# Compounds identified in peanut seed (Arachis hypogaea) by untargeted LC-MS/MS

Peanut seeds were analysed by untargeted liquid chromatography–tandem mass spectrometry as part of a survey of foods. Compounds were named by spectral library matching, so only a small subset of the metabolites receive names.

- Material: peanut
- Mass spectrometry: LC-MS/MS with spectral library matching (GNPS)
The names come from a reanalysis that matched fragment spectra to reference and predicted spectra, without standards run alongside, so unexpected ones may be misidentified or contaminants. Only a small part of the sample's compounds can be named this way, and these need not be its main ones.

- Glu-Tyr
- N-Acetyltryptophan
- Phenylalanine
- Tryptophan
- Tyrosine

The named compounds are mostly aromatic amino acids and their derivatives, including N-acetyltryptophan and the dipeptide Glu-Tyr, consistent with the protein-rich seed.